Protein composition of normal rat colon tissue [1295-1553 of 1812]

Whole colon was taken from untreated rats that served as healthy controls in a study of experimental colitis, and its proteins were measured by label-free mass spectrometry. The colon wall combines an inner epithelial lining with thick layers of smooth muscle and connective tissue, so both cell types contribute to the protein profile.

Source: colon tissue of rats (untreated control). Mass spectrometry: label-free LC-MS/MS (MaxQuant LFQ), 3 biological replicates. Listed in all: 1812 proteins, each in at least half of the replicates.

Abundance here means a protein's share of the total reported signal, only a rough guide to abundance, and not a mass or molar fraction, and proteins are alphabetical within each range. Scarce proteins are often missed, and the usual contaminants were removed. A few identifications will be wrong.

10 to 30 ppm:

| symbol | protein |
| --- | --- |
| Abcc3 | ATP-binding cassette sub-family C member 3 |
| Abcd3 | ATP-binding cassette sub-family D member 3 |
| Abce1 | ATP-binding cassette subfamily E member 1 |
| Acbd3 | Golgi resident protein GCP60 |
| Acin1 | Apoptotic chromatin condensation inducer 1 |
| Acot7 | Cytosolic acyl coenzyme A thioester hydrolase |
| Acot9 | Acyl-CoA thioesterase 9 |
| Acsf3 | Acyl-CoA synthetase family member 3 |
| Adam10 | Disintegrin and metalloproteinase domain-containing protein 10 |
| Adprhl2 | ADP-ribosylhydrolase like 2 |
| Adss | Adenylosuccinate synthetase isozyme 2 |
| Afg3l2 | AFG3-like matrix AAA peptidase subunit 2 |
| Aimp2 | Aminoacyl tRNA synthase complex-interacting multifunctional protein 2 |
| Ak1 | Adenylate kinase isoenzyme 1 |
| Aldh16a1 | Aldehyde dehydrogenase family 16 member A1 |
| Aldh1a1 | Aldehyde dehydrogenase 1A1 |
| Ank3 | Ankyrin-3 |
| Ap1s1 | AP complex subunit sigma |
| Api5 | Api5 protein |
| Art3 | NAD(P)(+)--arginine ADP-ribosyltransferase |
| Asph | Aspartate-beta-hydroxylase |
| Atp1b3 | Sodium/potassium-transporting ATPase subunit beta-3 |
| Atp6v1e1 | V-type proton ATPase subunit E 1 |
| B3galt5 | Hexosyltransferase |
| B3gnt7 | UDP-GlcNAc:betaGal beta-1,3-N-acetylglucosaminyltransferase 7 |
| Bckdhb | 2-oxoisovalerate dehydrogenase subunit beta, mitochondrial |
| Blvra | Biliverdin reductase A |
| Cab39 | Calcium-binding protein 39 |
| Cacybp | Calcyclin-binding protein |
| Cad | Aspartate carbamoyltransferase |
| Capn5 | Calpain-5 |
| Cav2 | Caveolin-2 |
| Cbr3 | Carbonyl reductase [NADPH] 3 |
| Cd36 | Platelet glycoprotein 4 |
| Cd44 | CD44 antigen |
| Cd47 | Leukocyte surface antigen CD47 |
| Cd48 | CD48 antigen |
| Cd82 | CD82 antigen |
| Ces1d | Carboxylesterase 1D |
| Chd4 | DNA helicase |
| Cldn3 | Claudin-3 |
| Clec2d11 | C-type lectin domain family 2 member D11 |
| Cnbp | CCHC-type zinc finger nucleic acid binding protein |
| Cnn3 | Calponin-3 |
| Comtd1 | Catechol-O-methyltransferase domain containing 1 (Predicted), isoform CRA_a |
| Cops3 | COP9 signalosome complex subunit 3 |
| Copz1 | Coatomer subunit zeta |
| Cpped1 | Serine/threonine-protein phosphatase CPPED1 |
| Cpsf6 | Cleavage and polyadenylation specificity factor subunit 6 |
| Ctse | Cathepsin E |
| Ctsh | Pro-cathepsin H |
| Dag1 | Alpha-dystroglycan |
| Ddc | Aromatic-L-amino-acid decarboxylase |
| Ddx19a | RNA helicase |
| Diaph1 | Protein diaphanous homolog 1 |
| Dnaja1 | DnaJ homolog subfamily A member 1 |
| Dnaja2 | DnaJ homolog subfamily A member 2 |
| Dnajb11 | DnaJ homolog subfamily B member 11 |
| Dync1li2 | Cytoplasmic dynein 1 light intermediate chain 2 |
| Eea1 | Early endosome antigen 1 |
| Efemp1 | EGF-containing fibulin-like extracellular matrix protein 1 |
| Eif1 | Eukaryotic translation initiation factor 1 |
| Eif1a | Eukaryotic translation initiation factor 1A |
| Eif3l | Eukaryotic translation initiation factor 3, subunit 6 interacting protein |
| Eif4e | Eukaryotic translation initiation factor 4E |
| Emd | Emerin |
| Eml4 | EMAP-like 4 |
| Enah | ENAH, actin regulator |
| Enpp3 | Ectonucleotide pyrophosphatase/phosphodiesterase family member 3 |
| Epb41l3 | Erythrocyte membrane protein band 4.1-like 3 |
| Ergic1 | Endoplasmic reticulum-golgi intermediate compartment 1 |
| Esyt2 | Extended synaptotagmin 2 |
| F1LUD3 | Uncharacterized protein |
| F1M1R0 | IGv domain-containing protein |
| Fahd1 | Oxaloacetate tautomerase FAHD1, mitochondrial |
| Fahd2a | Oxaloacetate tautomerase Fahd2a, mitochondrial |
| Fam114a1 | Family with sequence similarity 114, member A1 |
| Fam234a | Protein FAM234A |
| Farp1 | FERM, ARHGEF and pleckstrin domain-containing protein 1 |
| Farsb | Phenylalanyl-tRNA synthetase beta subunit |
| Fhl2 | Four and a half LIM domains protein 2 |
| Fkbp3 | Peptidylprolyl isomerase |
| Flii | FLII, actin-remodeling protein |
| G3bp1 | G3BP stress granule assembly factor 1 |
| Galm | Galactose mutarotase |
| Galnt12 | Polypeptide N-acetylgalactosaminyltransferase |
| Gbp2 | Guanylate-binding protein 2 |
| Gcg | Pro-glucagon |
| Gclm | Glutamate--cysteine ligase regulatory subunit |
| Gcn1 | GCN1 activator of EIF2AK4 |
| Gipc2 | PDZ domain-containing protein GIPC2 |
| Gla | Alpha-galactosidase |
| Glipr2 | GLI pathogenesis-related 2 |
| Glrx | Glutaredoxin-1 |
| Gmppa | Mannose-1-phosphate guanylyltransferase regulatory subunit alpha |
| Gna11 | Guanine nucleotide-binding protein subunit alpha-11 |
| Gnas | Guanine nucleotide-binding protein G(s) subunit alpha isoforms short |
| Golm1 | Golgi membrane protein 1 |
| Golph3l | Golgi phosphoprotein 3-like |
| Gpd1l | Glycerol-3-phosphate dehydrogenase |
| Gpt | Alanine aminotransferase 1 |
| Gsdmd | Gasdermin D |
| Gsta4 | Glutathione S-transferase alpha-4 |
| Gstm5 | Glutathione S-transferase Mu 5 |
| H1-1 | Histone H1.1 |
| Hcfc1 | Host cell factor 1 |
| Hdgfl3/Hdgfl2 | Hepatoma-derived growth factor-related protein 3 |
| Hdhd3 | Haloacid dehalogenase-like hydrolase domain-containing protein 3 |
| Hnrnph3 | Heterogeneous nuclear ribonucleoprotein H3 (2H9) (Predicted), isoform CRA_c |
| Hp1bp3 | Heterochromatin protein 1-binding protein 3 |
| Hpcal1 | Hippocalcin-like protein 1 |
| Hrg | Histidine-rich glycoprotein |
| Hsd17b12 | Very-long-chain 3-oxoacyl-CoA reductase |
| Hsph1 | Heat shock protein 105 kDa |
| Hyi | Putative hydroxypyruvate isomerase |
| Ilf2 | Ilf2 protein |
| Itgav | Integrin subunit alpha V |
| Itih1 | Inter-alpha trypsin inhibitor, heavy chain 1 |
| Itih3 | Inter-alpha-trypsin inhibitor heavy chain H3 |
| Klc4 | Kinesin light chain 4 |
| Kras/Hras/Nras | GTPase KRas |
| Kyat1 | Kynurenine--oxoglutarate transaminase 1 |
| Lamp2 | Lysosome-associated membrane glycoprotein 2 |
| Lgmn | Legumain |
| Lin7c | Protein lin-7 homolog C |
| Lsm8 | U6 snRNA-associated Sm-like protein LSm8 |
| Lxn | Latexin |
| M0R7E6 | Arsenite-resistance protein 2 |
| Magoh | Protein mago nashi homolog |
| Man2b1 | Alpha-mannosidase |
| Map1 | T-kininogen 1 |
| Map2k1 | Dual specificity mitogen-activated protein kinase kinase 1 |
| Map3k20 | Mitogen-activated protein kinase kinase kinase 20 |
| Mbnl2 | Muscleblind-like protein 2 |
| Mcpt10/Mcpt8 | Granzyme-like protein 2 |
| Mdp1 | Magnesium-dependent phosphatase 1 |
| Mt-co1 | Cytochrome c oxidase subunit 1 |
| Muc13 | Mucin-13 |
| Myof | Myoferlin |
| Nagk | N-acetyl-D-glucosamine kinase |
| Ndufa7 | Complex I-B14.5a |
| Ndufb1 | NADH dehydrogenase [ubiquinone] 1 beta subcomplex subunit 1 |
| Ndufb3 | Complex I-B12 |
| Ndufb7 | Complex I-B18 |
| Ndufs7 | Complex I-20kD |
| Ngfg | Kallikrein-1 |
| Nln | Neurolysin, mitochondrial |
| Nmt1 | Glycylpeptide N-tetradecanoyltransferase 1 |
| Nqo1 | NAD(P)H dehydrogenase [quinone] 1 |
| Nudc | Nuclear migration protein nudC |
| Nudt2 | Bis(5'-nucleosyl)-tetraphosphatase [asymmetrical] |
| Nudt21 | Cleavage and polyadenylation specificity factor subunit 5 |
| Nudt5 | ADP-sugar pyrophosphatase |
| Ociad2 | OCIA domain-containing 2 |
| Oxsr1 | Non-specific serine/threonine protein kinase |
| P20762 | Ig gamma-2C chain C region |
| Papss1 | 3-phosphoadenosine-5-phosphosulfate synthase |
| Parp1 | Poly [ADP-ribose] polymerase 1 |
| Pcna | Proliferating cell nuclear antigen |
| Pdcd5 | Programmed cell death 5 |
| Pdhx | Dihydrolipoamide acetyltransferase component of pyruvate dehydrogenase complex |
| Pfdn2 | Prefoldin subunit 2 |
| Pfkm | ATP-dependent 6-phosphofructokinase, muscle type |
| Pgrmc1 | Membrane-associated progesterone receptor component 1 |
| Pgrmc2 | Membrane-associated progesterone receptor component 2 |
| Phpt1 | 14 kDa phosphohistidine phosphatase |
| Pitrm1 | Pitrilysin metalloproteinase 1 |
| Pkp2 | Plakophilin-2 |
| Plaa | Phospholipase A-2-activating protein |
| Plcd1 | 1-phosphatidylinositol 4,5-bisphosphate phosphodiesterase delta-1 |
| Plin3 | Perilipin |
| Pls3 | Plastin-3 |
| Plxnb2 | Plexin B2 |
| Por | NADPH--cytochrome P450 reductase |
| Ppp2r5d | Serine/threonine-protein phosphatase 2A 56 kDa regulatory subunit |
| Ppp3ca | Protein phosphatase 3 catalytic subunit alpha |
| Ppt1 | Palmitoyl-protein thioesterase 1 |
| Prep | Prolyl endopeptidase |
| Prkar2b | cAMP-dependent protein kinase type II-beta regulatory subunit |
| Prpsap2 | Phosphoribosyl pyrophosphate synthase-associated protein 2 |
| Prrc1 | Protein PRRC1 |
| Psmb10 | Proteasome subunit beta type-10 |
| Psmb5 | Proteasome subunit beta type-5 |
| Psmb9 | Proteasome subunit beta type-9 |
| Psmc4 | 26S proteasome regulatory subunit 6B |
| Psmd14 | 26S proteasome regulatory subunit RPN11 |
| Psmd7 | Proteasome (Prosome, macropain) 26S subunit, non-ATPase, 7 (Predicted) |
| Pspc1 | Paraspeckle component 1 |
| Ptbp3 | Polypyrimidine tract-binding protein 3 |
| Ptgr2 | Prostaglandin reductase 2 |
| Ptpn11 | Tyrosine-protein phosphatase non-receptor type 11 |
| Puf60 | Poly(U)-binding-splicing factor PUF60 |
| Q5U2Q3 | Ester hydrolase C11orf54 homolog |
| Rab18 | Ras-related protein Rab-18 |
| Rab8a | Ras-related protein Rab-8A |
| Rbbp9 | Serine hydrolase RBBP9 |
| Rbm14 | RCG48334, isoform CRA_e |
| Reep5 | Receptor expression-enhancing protein 5 |
| Retsat | All-trans-retinol 13,14-reductase |
| Rock2 | Rho-associated protein kinase 2 |
| Rpl26 | Large ribosomal subunit protein uL24 |
| Rpl35a | Large ribosomal subunit protein eL33 |
| Rpl36a | Large ribosomal subunit protein eL42 |
| Rpl37a | Large ribosomal subunit protein eL43 |
| Rpl38 | Large ribosomal subunit protein eL38 |
| Rps15 | Small ribosomal subunit protein uS19 |
| Rps23 | Small ribosomal subunit protein uS12 |
| Rps29 | Small ribosomal subunit protein uS14 |
| Sae1 | SUMO-activating enzyme subunit 1 |
| Safb | Scaffold attachment factor B1 |
| Sars1 | Serine--tRNA ligase, cytoplasmic |
| Sbds | Ribosome maturation protein SBDS |
| Scarb2 | Lysosome membrane protein 2 |
| Sec24d | SEC24 homolog D, COPII coat complex component |
| Sephs1 | Selenide, water dikinase |
| Septin8 | Septin-8 |
| Sf1 | Splicing factor 1 |
| Sf3b5 | Splicing factor 3B subunit 5 |
| Sgta | Small glutamine-rich tetratricopeptide repeat-containing protein alpha |
| Sh3bgrl2 | SH3 domain-binding glutamic acid-rich-like protein |
| Sh3glb1 | Endophilin-B1 |
| Skic8 | Superkiller complex protein 8 |
| Smarcc2 | SWI/SNF-related, matrix-associated, actin-dependent regulator of chromatin, subfamily c, member 2 |
| Smc1a | Structural maintenance of chromosomes protein 1A |
| Smc3 | Structural maintenance of chromosomes protein 3 |
| Snap23 | Synaptosomal-associated protein 23 |
| Snrpd1 | Small nuclear ribonucleoprotein Sm D1 |
| Snrpe | Small nuclear ribonucleoprotein E |
| Sntb2 | Syntrophin, beta 2 |
| Snx1 | Sorting nexin-1 |
| Snx5 | Sorting nexin-5 |
| Spcs2 | Microsomal signal peptidase 25 kDa subunit |
| Ssr1 | Translocon-associated protein subunit alpha |
| Stk24 | Serine/threonine-protein kinase 24 |
| Stx12 | Syntaxin-12 |
| Stx7 | Syntaxin-7 |
| Surf4 | Surfeit locus protein 4 |
| Susd2 | Sushi domain containing 2 (Predicted), isoform CRA_a |
| Tax1bp3 | Tax1-binding protein 3 |
| Tecr | Very-long-chain enoyl-CoA reductase |
| Tmed9 | Transmembrane emp24 domain-containing protein 9 |
| Tmem43 | Transmembrane protein 43 |
| Tomm22 | Mitochondrial import receptor subunit TOM22 homolog |
| Top1 | DNA topoisomerase 1 |
| Tor1aip1 | Torsin-1A-interacting protein 1 |
| Tpk1 | Thiamine pyrophosphokinase |
| Tppp | Tubulin polymerization-promoting protein |
| Trim25 | Tripartite motif-containing 25 |
| Tsc22d1 | TSC22 domain family protein 1 |
| Tsfm | Elongation factor Ts, mitochondrial |
| Tsn | Component 3 of promoter of RISC |
| U2af1l4 | Splicing factor U2AF 26 kDa subunit |
| Ufm1 | Ubiquitin-fold modifier 1 |
| Umps | OMPdecase |
| Vapb | Vesicle-associated membrane protein-associated protein B |
| Vps13d | Vacuolar protein sorting 13 homolog D |
| Vps26a | Vacuolar protein sorting-associated protein 26A |
| Wasf2 | Wiskott-Aldrich syndrome protein family member |
| Yars1 | Tyrosine--tRNA ligase, cytoplasmic |